== Plasmodium falciparum Haloacid dehalogenase-like hydrolase, putative (PF3D7_1118400) ==

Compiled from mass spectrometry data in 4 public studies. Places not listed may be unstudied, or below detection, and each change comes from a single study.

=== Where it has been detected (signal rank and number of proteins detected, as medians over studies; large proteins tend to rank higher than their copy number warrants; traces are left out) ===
cultured cells (Plasmodium falciparum with Homo sapiens) — rank 1200 of 2600 (1 study)
asexual blood stage (Plasmodium falciparum with Homo sapiens) — rank 2100 of 5900 (1 study)
cultured cells — rank 1800 of 3800 (2 studies, 1500 to 2100)
gametocytes — rank 2200 of 4300 (1 study)

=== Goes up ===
rapamycin-induced RBX1 knockout vs DMSO, harvested at 44 h — asexual blood-stage Plasmodium falciparum 3D7 RBX1-HA DiCre parasites — 2x (n=5)